Compounds identified in onion bulb (Allium cepa) by untargeted LC-MS/MS

Whole onion bulb was analysed by untargeted liquid chromatography–tandem mass spectrometry in a survey of common foods. Compounds were named by matching fragmentation spectra to public libraries, so the list is short and omits most major onion metabolites, including the sulfur compounds and flavonols.

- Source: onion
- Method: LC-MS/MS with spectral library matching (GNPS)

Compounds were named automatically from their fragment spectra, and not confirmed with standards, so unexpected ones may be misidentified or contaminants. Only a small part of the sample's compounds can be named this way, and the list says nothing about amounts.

- 1-beta-D-Glucopyranosyl-tryptophan
- Tetrahydroharman-3-carboxylic acid
- Tryptophan
- Tyrosine

Besides tryptophan itself, two names are tryptophan-derived: a glucosylated tryptophan and tetrahydroharman-3-carboxylic acid, a β-carboline that forms from tryptophan and acetaldehyde in plant foods.